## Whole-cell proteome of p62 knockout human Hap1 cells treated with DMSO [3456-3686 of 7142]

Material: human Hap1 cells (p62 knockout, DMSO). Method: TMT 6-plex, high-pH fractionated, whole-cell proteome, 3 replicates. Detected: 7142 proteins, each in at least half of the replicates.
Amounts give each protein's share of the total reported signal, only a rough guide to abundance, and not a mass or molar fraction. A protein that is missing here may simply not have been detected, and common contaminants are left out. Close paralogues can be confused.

Gene name,Accession,Protein,Abundance (ppm)
HSD17B7,P56937,3-keto-steroid reductase/17-beta-hydroxysteroid dehydrogenase 7,64
HAUS7,Q99871,HAUS augmin-like complex subunit 7,64
PTTG1,O95997,Securin,64
CSNK1A1,P48729,Casein kinase I isoform alpha,64
ALDH5A1,P51649,"Succinate-semialdehyde dehydrogenase, mitochondrial",64
PHKB,Q93100,Phosphorylase b kinase regulatory subunit beta,64
HDDC2,Q7Z4H3,5'-deoxynucleotidase HDDC2,63
SRA1,Q9HD15,Steroid receptor RNA activator 1,63
CYP2U1,Q7Z449,Cytochrome P450 2U1,63
CCN1,O00622,CCN family member 1,63
MYO9B,Q13459,Unconventional myosin-IXb,63
YTHDF1,Q9BYJ9,YTH domain-containing family protein 1,63
TMED4,Q7Z7H5,Transmembrane emp24 domain-containing protein 4,63
ESPL1,Q14674,Separin,63
ARHGAP45,Q92619,Rho GTPase-activating protein 45,63
KATNB1,Q9BVA0,Katanin p80 WD40 repeat-containing subunit B1,63
VKORC1,Q9BQB6,Vitamin K epoxide reductase complex subunit 1,63
PLBD2,Q8NHP8,Putative phospholipase B-like 2,63
ULK3,Q6PHR2,Serine/threonine-protein kinase ULK3,63
CDK5RAP1,Q96SZ6,Mitochondrial tRNA methylthiotransferase CDK5RAP1,63
TACO1,Q9BSH4,Translational activator of cytochrome c oxidase 1,63
ATP5F1EP2/ATP5F1E,Q5VTU8,"ATP synthase subunit epsilon-like protein, mitochondrial",63
INTS13,Q9NVM9,Integrator complex subunit 13,63
DGKE,P52429,Diacylglycerol kinase epsilon,63
LRSAM1,Q6UWE0,E3 ubiquitin-protein ligase LRSAM1,63
SERINC1,Q9NRX5,Serine incorporator 1,63
DERL1,Q9BUN8,Derlin-1,63
SLC12A7,Q9Y666,Solute carrier family 12 member 7,63
RXRB,P28702,Retinoic acid receptor RXR-beta,63
BUD13,Q9BRD0,BUD13 homolog,63
IGF1R,P08069,Insulin-like growth factor 1 receptor,63
ACBD7,Q8N6N7,Acyl-CoA-binding domain-containing protein 7,63
GCFC2,P16383,Intron Large complex component GCFC2,63
ASF1B,Q9NVP2,Histone chaperone ASF1B,62
CHLSN,Q9BRJ6,Protein cholesin,62
TFCP2,Q12800,Alpha-globin transcription factor CP2,62
NF2,P35240,Merlin,62
EEF2K,O00418,Eukaryotic elongation factor 2 kinase,62
MTHFS,P49914,5-formyltetrahydrofolate cyclo-ligase,62
USP1,O94782,Ubiquitin carboxyl-terminal hydrolase 1,62
RPS29,P62273,Small ribosomal subunit protein uS14,62
RNPS1,Q15287,RNA-binding protein with serine-rich domain 1,62
LIMD1,Q9UGP4,LIM domain-containing protein 1,62
CEP131,Q9UPN4,Centrosomal protein of 131 kDa,62
MELK,Q14680,Maternal embryonic leucine zipper kinase,62
PTPRJ,Q12913,Receptor-type tyrosine-protein phosphatase eta,62
MRPL15,Q9P015,Large ribosomal subunit protein uL15m,62
EXOSC1,Q9Y3B2,Exosome complex component CSL4,62
TTI1,O43156,TELO2-interacting protein 1 homolog,62
USE1,Q9NZ43,Vesicle transport protein USE1,62
SLC15A4,Q8N697,Solute carrier family 15 member 4,62
SLC30A9,Q6PML9,"Proton-coupled zinc antiporter SLC30A9, mitochondrial",62
LYPLA1,O75608,Acyl-protein thioesterase 1,62
MLLT1,Q03111,Protein ENL,62
LIN28B,Q6ZN17,Protein lin-28 homolog B,62
QDPR,P09417,Dihydropteridine reductase,62
TMEM9,Q9P0T7,Proton-transporting V-type ATPase complex assembly regulator TMEM9,62
PIP5K1A,Q99755,Phosphatidylinositol 4-phosphate 5-kinase type-1 alpha,62
ITPK1,Q13572,Inositol-tetrakisphosphate 1-kinase,62
TXNDC9,O14530,Thioredoxin domain-containing protein 9,62
TP53I11,E9PIK4,Tumor protein p53-inducible protein 11,62
MED27,Q6P2C8,Mediator of RNA polymerase II transcription subunit 27,62
GINS3,Q9BRX5,DNA replication complex GINS protein PSF3,62
CSRP1,P21291,Cysteine and glycine-rich protein 1,61
GPATCH8,Q9UKJ3,G patch domain-containing protein 8,61
PDE3B,Q13370,"cGMP-inhibited 3',5'-cyclic phosphodiesterase 3B",61
BPNT1,O95861,"3'(2'),5'-bisphosphate nucleotidase 1",61
NSL1,Q96IY1,Kinetochore-associated protein NSL1 homolog,61
PIGO,Q8TEQ8,"GPI ethanolamine phosphate transferase 3, catalytic subunit",61
BRD1,O95696,Bromodomain-containing protein 1,61
RAB12,A0A3B3ITT1,Ras-related protein Rab-12,61
SPRYD4,Q8WW59,SPRY domain-containing protein 4,61
SLC35E1,Q96K37,Solute carrier family 35 member E1,61
ATP6V1F,Q16864,V-type proton ATPase subunit F,61
FBXO22,Q8NEZ5,F-box only protein 22,61
RELCH,Q9P260,RAB11-binding protein RELCH,61
CGN,Q9P2M7,Cingulin,61
MPV17L2,Q567V2,Mpv17-like protein 2,61
HIRIP3,Q9BW71,HIRA-interacting protein 3,61
ZNF845,Q96IR2,Zinc finger protein 845,61
RABGGTB,P53611,Geranylgeranyl transferase type-2 subunit beta,61
VLDLR,P98155,Very low-density lipoprotein receptor,61
TIMM9,Q9Y5J7,Mitochondrial import inner membrane translocase subunit Tim9,61
RSPRY1,Q96DX4,RING finger and SPRY domain-containing protein 1,61
IPO8,O15397,Importin-8,61
INTS14,Q96SY0,Integrator complex subunit 14,61
SF3B4,Q15427,Splicing factor 3B subunit 4,61
CAMK2G,Q13555,Calcium/calmodulin-dependent protein kinase type II subunit gamma,61
UAP1,Q16222,UDP-N-acetylhexosamine pyrophosphorylase,61
CETN3,O15182,Centrin-3,61
TUBA4A,P68366,Tubulin alpha-4A chain,61
SRPK2,P78362,SRSF protein kinase 2,61
TRAFD1,O14545,TRAF-type zinc finger domain-containing protein 1,61
NT5DC2,Q9H857,5'-nucleotidase domain-containing protein 2,61
ZDHHC20,Q5W0Z9,Palmitoyltransferase ZDHHC20,61
FAIM,Q9NVQ4,Fas apoptotic inhibitory molecule 1,61
POMK,Q9H5K3,Protein O-mannose kinase,61
NDUFS6,O75380,"NADH dehydrogenase [ubiquinone] iron-sulfur protein 6, mitochondrial",61
TRMT61A,Q96FX7,tRNA (adenine(58)-N(1))-methyltransferase catalytic subunit TRMT61A,60
LPP,Q93052,Lipoma-preferred partner,60
RABGEF1,Q9UJ41,Rab5 GDP/GTP exchange factor,60
CEP44,Q9C0F1,Centrosomal protein of 44 kDa,60
KGD4,P82909,Alpha-ketoglutarate dehydrogenase component 4,60
SNUPN,O95149,Snurportin-1,60
MIER1,Q8N108,Mesoderm induction early response protein 1,60
TRMT1,Q9NXH9,tRNA (guanine(26)-N(2))-dimethyltransferase,60
BCKDHB,P21953,"2-oxoisovalerate dehydrogenase subunit beta, mitochondrial",60
UBE3C,Q15386,Ubiquitin-protein ligase E3C,60
POLR2J/POLR2J3/POLR2J2,P52435,DNA-directed RNA polymerase II subunit RPB11-a,60
AK4,P27144,"Adenylate kinase 4, mitochondrial",60
YIPF3,Q9GZM5,Protein YIPF3,60
SPATS2,Q86XZ4,Spermatogenesis-associated serine-rich protein 2,60
LRCH2,Q5VUJ6,Leucine-rich repeat and calponin homology domain-containing protein 2,60
ZC2HC1A,Q96GY0,Zinc finger C2HC domain-containing protein 1A,60
NEPRO,Q6NW34,Nucleolus and neural progenitor protein,60
SENP3,Q9H4L4,Sentrin-specific protease 3,60
DAGLB,Q8NCG7,Diacylglycerol lipase-beta,60
ZC3H8,Q8N5P1,Zinc finger CCCH domain-containing protein 8,60
ATR,Q13535,Serine/threonine-protein kinase ATR,60
PAXBP1,Q9Y5B6,PAX3- and PAX7-binding protein 1,60
NIP7,Q9Y221,60S ribosome subunit biogenesis protein NIP7 homolog,60
C2CD2,Q9Y426,C2 domain-containing protein 2,60
UBAC2,Q8NBM4,Ubiquitin-associated domain-containing protein 2,60
GLB1,P16278,Beta-galactosidase,60
CBR3,O75828,Carbonyl reductase [NADPH] 3,59
NARF,Q9UHQ1,Nuclear prelamin A recognition factor,59
SYTL4,Q96C24,Synaptotagmin-like protein 4,59
TBP/TBPL2,P20226,TATA-box-binding protein,59
LRRC1,Q9BTT6,Leucine-rich repeat-containing protein 1,59
AP2S1,P53680,AP-2 complex subunit sigma,59
TMEM87A,Q8NBN3,Transmembrane protein 87A,59
HEATR3,Q7Z4Q2,HEAT repeat-containing protein 3,59
UBQLN4,Q9NRR5,Ubiquilin-4,59
PEX5,P50542,Peroxisomal targeting signal 1 receptor,59
STX17,P56962,Syntaxin-17,59
SPAST,Q9UBP0,Spastin,59
ALG9,Q9H6U8,"Alpha-1,2-mannosyltransferase ALG9",59
NDUFV2,P19404,"NADH dehydrogenase [ubiquinone] flavoprotein 2, mitochondrial",59
SNTB2,Q13425,Beta-2-syntrophin,59
CLP1,Q92989,Polyribonucleotide 5'-hydroxyl-kinase Clp1,59
DCTN6,O00399,Dynactin subunit 6,59
TRIM9,Q9C026,E3 ubiquitin-protein ligase TRIM9,59
PPT2,Q9UMR5,Lysosomal thioesterase PPT2,59
POLR1C,O15160,DNA-directed RNA polymerases I and III subunit RPAC1,59
TTC27,Q6P3X3,Tetratricopeptide repeat protein 27,59
IQGAP3,Q86VI3,Ras GTPase-activating-like protein IQGAP3,59
INTS7,Q9NVH2,Integrator complex subunit 7,59
PNPLA6,Q8IY17,Patatin-like phospholipase domain-containing protein 6,59
POC5,Q8NA72,Centrosomal protein POC5,59
TOLLIP,Q9H0E2,Toll-interacting protein,59
HMGN4,O00479,High mobility group nucleosome-binding domain-containing protein 4,59
SPCS3,P61009,Signal peptidase complex subunit 3,59
VPS26B,Q4G0F5,Vacuolar protein sorting-associated protein 26B,59
CFAP36,Q96G28,Cilia- and flagella-associated protein 36,59
HIBADH,P31937,"3-hydroxyisobutyrate dehydrogenase, mitochondrial",59
NUS1,Q96E22,Dehydrodolichyl diphosphate synthase complex subunit NUS1,59
NLE1,Q9NVX2,Notchless protein homolog 1,59
TBC1D2B,Q9UPU7,TBC1 domain family member 2B,59
MED30,Q96HR3,Mediator of RNA polymerase II transcription subunit 30,59
RAP2C,Q9Y3L5,Ras-related protein Rap-2c,58
NME4,O00746,"Nucleoside diphosphate kinase, mitochondrial",58
PIP4P1,Q86T03,"Type 1 phosphatidylinositol 4,5-bisphosphate 4-phosphatase",58
TRAF3IP1,Q8TDR0,TRAF3-interacting protein 1,58
CAAP1,Q9H8G2,Caspase activity and apoptosis inhibitor 1,58
RBP1,P09455,Retinol-binding protein 1,58
TONSL,Q96HA7,Tonsoku-like protein,58
KIF1C,O43896,Kinesin-like protein KIF1C,58
CCDC137,Q6PK04,Coiled-coil domain-containing protein 137,58
APAF1,O14727,Apoptotic protease-activating factor 1,58
SKP2,Q13309,S-phase kinase-associated protein 2,58
TMEM126A,Q9H061,Transmembrane protein 126A,58
CHMP7,Q8WUX9,Charged multivesicular body protein 7,58
FAM20B,O75063,Glycosaminoglycan xylosylkinase,58
MIDEAS,Q6PJG2,Mitotic deacetylase-associated SANT domain protein,58
HSF1,Q00613,Heat shock factor protein 1,58
SLC16A10,Q8TF71,Monocarboxylate transporter 10,58
SLC7A1,P30825,High affinity cationic amino acid transporter 1,58
RAD51,Q06609,DNA repair protein RAD51 homolog 1,58
PLCH1,Q4KWH8,"1-phosphatidylinositol 4,5-bisphosphate phosphodiesterase eta-1",58
BPGM,P07738,Bisphosphoglycerate mutase,58
MRPS2,Q9Y399,Small ribosomal subunit protein uS2m,58
EI24,O14681,Etoposide-induced protein 2.4 homolog,58
SHMT1,P34896,"Serine hydroxymethyltransferase, cytosolic",58
IGSF3,O75054,Immunoglobulin superfamily member 3,58
URI1,O94763,Unconventional prefoldin RPB5 interactor 1,58
CCDC85C,A6NKD9,Coiled-coil domain-containing protein 85C,58
KDM5C,P41229,Lysine-specific demethylase 5C,58
HIGD1A,Q9Y241,"HIG1 domain family member 1A, mitochondrial",58
MAP3K20,Q9NYL2,Mitogen-activated protein kinase kinase kinase 20,58
SPR,P35270,Sepiapterin reductase,58
CD46,P15529,Membrane cofactor protein,58
USP13,Q92995,Ubiquitin carboxyl-terminal hydrolase 13,58
UBL4A,P11441,Ubiquitin-like protein 4A,58
UQCRH/UQCRHL,P07919,"Cytochrome b-c1 complex subunit 6, mitochondrial",57
PPWD1,Q96BP3,Peptidylprolyl isomerase domain and WD repeat-containing protein 1,57
RABEP2,Q9H5N1,Rab GTPase-binding effector protein 2,57
MRPL53,Q96EL3,Large ribosomal subunit protein mL53,57
LSM2,Q9Y333,U6 snRNA-associated Sm-like protein LSm2,57
RCOR3,Q9P2K3,REST corepressor 3,57
KIF3B,O15066,Kinesin-like protein KIF3B,57
EMB,Q6PCB8,Embigin,57
DSCC1,Q9BVC3,Sister chromatid cohesion protein DCC1,57
BAIAP2L1,Q9UHR4,BAR/IMD domain-containing adapter protein 2-like 1,57
THG1L,Q9NWX6,Probable tRNA(His) guanylyltransferase,57
GOLPH3L,Q9H4A5,Golgi phosphoprotein 3-like,57
CENPI,Q92674,Centromere protein I,57
PDIA5,Q14554,Protein disulfide-isomerase A5,57
ARPC4,P59998,Actin-related protein 2/3 complex subunit 4,57
MRPL44,Q9H9J2,Large ribosomal subunit protein mL44,57
BCAT2,O15382,"Branched-chain-amino-acid aminotransferase, mitochondrial",57
PAFAH1B2,P68402,Platelet-activating factor acetylhydrolase IB subunit alpha2,57
PTBP2,Q9UKA9,Polypyrimidine tract-binding protein 2,57
BTN2A1,Q7KYR7,Butyrophilin subfamily 2 member A1,57
MRPL2,Q5T653,Large ribosomal subunit protein uL2m,57
KIF1B,O60333,Kinesin-like protein KIF1B,57
GATD1,Q8NB37,Glutamine amidotransferase-like class 1 domain-containing protein 1,57
PDXP,Q96GD0,Chronophin,57
FAHD2A/FAHD2B,Q96GK7,"Oxaloacetate tautomerase FAHD2A, mitochondrial",57
TIMM21,Q9BVV7,Mitochondrial import inner membrane translocase subunit Tim21,57
NUB1,Q9Y5A7,NEDD8 ultimate buster 1,57
GCSH,P23434,"Glycine cleavage system H protein, mitochondrial",57
TBC1D24,Q9ULP9,TBC1 domain family member 24,57
TIMM22,Q9Y584,Mitochondrial import inner membrane translocase subunit Tim22,57
FBXL20,Q96IG2,F-box/LRR-repeat protein 20,57
SEPTIN8,Q92599,Septin-8,57
SZRD1,Q7Z422,SUZ RNA-binding domain-containing,57
H3-3A/H3-5,P84243,Histone H3.3,57
KIAA2013,Q8IYS2,Uncharacterized protein KIAA2013,57
AIFM2,Q9BRQ8,Ferroptosis suppressor protein 1,57
PPIP5K2,O43314,Inositol hexakisphosphate and diphosphoinositol-pentakisphosphate kinase 2,57
DNTTIP1,Q9H147,Deoxynucleotidyltransferase terminal-interacting protein 1,57